rubA1 (Rubredoxin-1) in Pseudomonas aeruginosa [Q9HTK7]

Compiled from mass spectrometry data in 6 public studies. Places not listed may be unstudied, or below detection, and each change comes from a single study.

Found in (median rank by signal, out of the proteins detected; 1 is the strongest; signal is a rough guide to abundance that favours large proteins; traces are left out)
- cultured cells [#1400 of 3800 (5 studies, 1200 to 2700)]

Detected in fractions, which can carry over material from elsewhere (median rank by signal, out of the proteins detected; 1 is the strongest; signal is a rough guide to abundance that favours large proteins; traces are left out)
- cultured cells, culture medium [#110 of 440 (1 study)]

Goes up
- nutrient-replete growth vs 48 h nitrogen starvation [Pseudomonas aeruginosa UCBPP-PA14 cells in MOPS minimal medium]: 7.5× (n=4)

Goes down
- aztreonam (4 h) vs untreated 4 h control [Pseudomonas aeruginosa clinical isolate LESB58 grown in cation-adjusted Mueller-Hinton broth]: 3.3× (n=4)
- carbenicillin (4 h) vs untreated 4 h control [Pseudomonas aeruginosa clinical isolate LESB58 grown in cation-adjusted Mueller-Hinton broth]: 4.7× (n=4)
- piperacillin (4 h) vs untreated 4 h control [Pseudomonas aeruginosa clinical isolate LESB58 grown in cation-adjusted Mueller-Hinton broth]: 3.2× (n=4)
- 10 µM D3 vs DMSO [Pseudomonas aeruginosa PAO1 cells]: 2.2× (n=4)